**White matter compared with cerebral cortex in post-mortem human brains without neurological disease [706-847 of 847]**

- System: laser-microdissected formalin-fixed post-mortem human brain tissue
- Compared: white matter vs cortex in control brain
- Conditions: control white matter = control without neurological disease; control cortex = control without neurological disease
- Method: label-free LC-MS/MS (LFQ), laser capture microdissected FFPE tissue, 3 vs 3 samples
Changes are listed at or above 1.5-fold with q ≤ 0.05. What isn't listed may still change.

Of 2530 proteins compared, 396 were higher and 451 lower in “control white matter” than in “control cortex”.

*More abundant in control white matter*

| Gene name | Protein name | Fold |
| --- | --- | --- |
| IMPA1 | Inositol monophosphatase 1 | 1.8× |
| RAP1GDS1 | Rap1 GTPase-GDP dissociation stimulator 1 | 1.8× |
| BPNT1 | 3'(2'),5'-bisphosphate nucleotidase 1 | 1.8× |
| PRDX4 | Peroxiredoxin-4 | 1.8× |
| PRDX6 | Peroxiredoxin-6 | 1.8× |
| TRIM2 | Tripartite motif-containing protein 2 | 1.8× |
| STK39 | STE20/SPS1-related proline-alanine-rich protein kinase | 1.8× |
| BCAN | Brevican core protein | 1.8× |
| HDHD2 | Haloacid dehalogenase-like hydrolase domain-containing protein 2 | 1.8× |
| MCAM | Cell surface glycoprotein MUC18 | 1.8× |
| TKT | Transketolase | 1.8× |
| DYNLRB1/DYNLRB2 | Dynein light chain roadblock-type 1 | 1.7× |
| RUFY3 | Protein RUFY3 | 1.7× |
| NFASC | Neurofascin | 1.7× |
| TMSB4X | Thymosin beta-4 | 1.7× |
| CAT | Catalase | 1.7× |
| CSE1L | Exportin-2 | 1.7× |
| CFL1 | Cofilin-1 | 1.7× |
| STMN1 | Stathmin | 1.7× |
| TUBB2B | Tubulin beta-2B chain | 1.7× |
| ANK3 | Ankyrin-3 | 1.7× |
| TBC1D17 | TBC1 domain family member 17 | 1.7× |
| DDT/DDTL | D-dopachrome decarboxylase | 1.7× |
| AHCY | Adenosylhomocysteinase | 1.7× |
| IGLC3/IGLC2/IGLC6/… | Immunoglobulin lambda constant 3 | 1.7× |
| RAC1 | Ras-related C3 botulinum toxin substrate 1 | 1.7× |
| DCTN4 | Dynactin subunit 4 | 1.7× |
| PSMD9 | 26S proteasome non-ATPase regulatory subunit 9 | 1.7× |
| SPTBN4 | Spectrin beta chain, non-erythrocytic 4 | 1.7× |
| CAPNS1 | Calpain small subunit 1 | 1.6× |
| DLG1 | Disks large homolog 1 | 1.6× |
| ST13/ST13P4 | Hsc70-interacting protein | 1.6× |
| TTC1 | Tetratricopeptide repeat protein 1 | 1.6× |
| CAP1 | Adenylyl cyclase-associated protein 1 | 1.6× |
| EEF1D | Elongation factor 1-delta | 1.6× |
| AKR1B1 | Aldo-keto reductase family 1 member B1 | 1.6× |
| DYNC1H1 | Cytoplasmic dynein 1 heavy chain 1 | 1.6× |
| SVIP | Small VCP/p97-interacting protein | 1.6× |
| CLIP2 | CAP-Gly domain-containing linker protein 2 | 1.6× |
| UBQLN1 | Ubiquilin-1 | 1.6× |
| HSPA6 | Heat shock 70 kDa protein 6 | 1.6× |
| HSD17B4 | Peroxisomal multifunctional enzyme type 2 | 1.6× |
| EEF1A1P5/EEF1A1 | Putative elongation factor 1-alpha-like 3 | 1.6× |
| ACTN4 | Alpha-actinin-4 | 1.6× |
| PTPN11 | Tyrosine-protein phosphatase non-receptor type 11 | 1.6× |
| TXNDC17 | Thioredoxin domain-containing protein 17 | 1.6× |
| SCRN1 | Secernin-1 | 1.6× |
| NCL | Nucleolin | 1.5× |
| GPR37L1 | G-protein coupled receptor 37-like 1 | 1.5× |
| AARS1 | Alanine--tRNA ligase, cytoplasmic | 1.5× |

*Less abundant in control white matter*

| Gene | Protein name | Fold |
| --- | --- | --- |
| UQCRFS1/UQCRFS1P1 | Cytochrome b-c1 complex subunit Rieske, mitochondrial | 2× |
| NRBP1 | Nuclear receptor-binding protein | 2× |
| MAOA | Amine oxidase [flavin-containing] A | 2× |
| ATP6V1D | V-type proton ATPase subunit D | 2× |
| ATP6V1H | V-type proton ATPase subunit H | 2× |
| SNCA | Alpha-synuclein | 2× |
| ARHGAP44 | Rho GTPase-activating protein 44 | 2× |
| SEPTIN11 | Septin-11 | 2× |
| PDHX | Pyruvate dehydrogenase protein X component, mitochondrial | 2× |
| HYOU1 | Hypoxia up-regulated protein 1 | 2× |
| SLC3A2 | Amino acid transporter heavy chain SLC3A2 | 2× |
| DLST | Dihydrolipoyllysine-residue succinyltransferase component of 2-oxoglutarate dehydrogenase complex, mitochondrial | 2× |
| CEND1 | Cell cycle exit and neuronal differentiation protein 1 | 2× |
| FUBP1 | Far upstream element-binding protein 1 | 2× |
| VARS1 | Valine--tRNA ligase | 2× |
| RPS7 | Small ribosomal subunit protein eS7 | 2× |
| NDUFB3 | NADH dehydrogenase [ubiquinone] 1 beta subcomplex subunit 3 | 2× |
| LASP1 | LIM and SH3 domain protein 1 | 2× |
| NNT | NAD(P) transhydrogenase, mitochondrial | 2× |
| ATP6V1G2 | V-type proton ATPase subunit G 2 | 2× |
| C1QBP | Complement component 1 Q subcomponent-binding protein, mitochondrial | 2× |
| CALCOCO1 | Calcium-binding and coiled-coil domain-containing protein 1 | 2× |
| GOT2 | Aspartate aminotransferase, mitochondrial | 2× |
| LRPPRC | Leucine-rich PPR motif-containing protein, mitochondrial | 2× |
| GNAZ | Guanine nucleotide-binding protein G(z) subunit alpha | 1.9× |
| SAMM50 | Sorting and assembly machinery component 50 homolog | 1.9× |
| OXCT1 | Succinyl-CoA:3-ketoacid coenzyme A transferase 1, mitochondrial | 1.9× |
| NTRK3 | NT-3 growth factor receptor | 1.9× |
| PLCB1 | 1-phosphatidylinositol 4,5-bisphosphate phosphodiesterase beta-1 | 1.9× |
| VDAC1 | Non-selective voltage-gated ion channel VDAC1 | 1.9× |
| PPP2R5E | Serine/threonine-protein phosphatase 2A 56 kDa regulatory subunit epsilon isoform | 1.9× |
| TOMM70 | Mitochondrial import receptor subunit TOM70 | 1.9× |
| ATP5F1C | ATP synthase F(1) complex subunit gamma, mitochondrial | 1.9× |
| RPS10 | Small ribosomal subunit protein eS10 | 1.9× |
| AP2A1 | AP-2 complex subunit alpha-1 | 1.9× |
| LONP1 | Lon protease homolog, mitochondrial | 1.9× |
| AMPH | Amphiphysin | 1.9× |
| AP2B1 | AP-2 complex subunit beta | 1.9× |
| TRAP1 | Heat shock protein 75 kDa, mitochondrial | 1.9× |
| COPB1 | Coatomer subunit beta | 1.9× |
| PHB2 | Prohibitin-2 | 1.9× |
| IMMT | MICOS complex subunit MIC60 | 1.9× |
| DMWD | Dystrophia myotonica WD repeat-containing protein | 1.8× |
| GSK3B | Glycogen synthase kinase-3 beta | 1.8× |
| VDAC2 | Non-selective voltage-gated ion channel VDAC2 | 1.8× |
| TMEM11 | Transmembrane protein 11, mitochondrial | 1.8× |
| DLD | Dihydrolipoyl dehydrogenase, mitochondrial | 1.8× |
| PACSIN1 | Protein kinase C and casein kinase substrate in neurons protein 1 | 1.8× |
| EEF1A2 | Elongation factor 1-alpha 2 | 1.8× |
| CLTB | Clathrin light chain B | 1.8× |
| PLD3 | 5'-3' exonuclease PLD3 | 1.8× |
| GRPEL1 | GrpE protein homolog 1, mitochondrial | 1.8× |
| PACS1 | Phosphofurin acidic cluster sorting protein 1 | 1.8× |
| CARMIL2 | Capping protein, Arp2/3 and myosin-I linker protein 2 | 1.8× |
| SDHA | Succinate dehydrogenase [ubiquinone] flavoprotein subunit, mitochondrial | 1.8× |
| WDR47 | WD repeat-containing protein 47 | 1.8× |
| SNAP25 | Synaptosomal-associated protein 25 | 1.8× |
| CTNND2 | Catenin delta-2 | 1.8× |
| PIP4K2B | Phosphatidylinositol 5-phosphate 4-kinase type-2 beta | 1.8× |
| AK5 | Adenylate kinase isoenzyme 5 | 1.8× |
| PALM | Paralemmin-1 | 1.7× |
| IDH3G | Isocitrate dehydrogenase [NAD] subunit gamma, mitochondrial | 1.7× |
| ATP6V1F | V-type proton ATPase subunit F | 1.7× |
| PCCB | Propionyl-CoA carboxylase beta chain, mitochondrial | 1.7× |
| UQCRH | Cytochrome b-c1 complex subunit 6, mitochondrial | 1.7× |
| NDUFS8 | NADH dehydrogenase [ubiquinone] iron-sulfur protein 8, mitochondrial | 1.7× |
| AP2M1 | AP-2 complex subunit mu | 1.7× |
| SUCLA2 | Succinate--CoA ligase [ADP-forming] subunit beta, mitochondrial | 1.7× |
| ATP1B2 | Sodium/potassium-transporting ATPase subunit beta-2 | 1.7× |
| ATP6V1A | V-type proton ATPase catalytic subunit A | 1.7× |
| VPS35 | Vacuolar protein sorting-associated protein 35 | 1.7× |
| DNAJC11 | DnaJ homolog subfamily C member 11 | 1.7× |
| ECHS1 | Enoyl-CoA hydratase, mitochondrial | 1.7× |
| ACO2 | Aconitate hydratase, mitochondrial | 1.7× |
| ATP6V1B2 | V-type proton ATPase subunit B, brain isoform | 1.7× |
| GNAO1 | Guanine nucleotide-binding protein G(o) subunit alpha | 1.6× |
| GATD3 | Glutamine amidotransferase-like class 1 domain-containing protein 3, mitochondrial | 1.6× |
| HINT2 | Adenosine 5'-monophosphoramidase HINT2 | 1.6× |
| PRDX3 | Thioredoxin-dependent peroxide reductase, mitochondrial | 1.6× |
| GPD2 | Glycerol-3-phosphate dehydrogenase, mitochondrial | 1.6× |
| EPDR1 | Mammalian ependymin-related protein 1 | 1.6× |
| FH | Fumarate hydratase, mitochondrial | 1.6× |
| NSF | Vesicle-fusing ATPase | 1.6× |
| LSAMP | Limbic system-associated membrane protein | 1.6× |
| TUFM | Elongation factor Tu, mitochondrial | 1.6× |
| CAMK2B | Calcium/calmodulin-dependent protein kinase type II subunit beta | 1.6× |
| EPB41L1 | Band 4.1-like protein 1 | 1.6× |
| WDR37 | WD repeat-containing protein 37 | 1.6× |
| ATP6V1E1 | V-type proton ATPase subunit E 1 | 1.6× |
| FLOT1 | Flotillin-1 | 1.6× |
| EHD3 | EH domain-containing protein 3 | 1.5× |
| ALDH5A1 | Succinate-semialdehyde dehydrogenase, mitochondrial | 1.5× |